**Chlorocebus sabaeus RBM39, RNA binding motif protein 39 [A0A0D9RCW8]**

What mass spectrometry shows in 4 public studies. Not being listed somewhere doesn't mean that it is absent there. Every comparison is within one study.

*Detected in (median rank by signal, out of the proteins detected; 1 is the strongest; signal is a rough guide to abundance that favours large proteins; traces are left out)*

COS-7 cells | no. 460 of 7900 (1 study)
Vero E6 cells | no. 1800 of 5100 (2 studies, 1700 to 1900)
Vero E6 cells (Chlorocebus sabaeus with Severe acute respiratory syndrome coronavirus 2) | no. 1700 of 4400 (3 studies, 760 to 1700)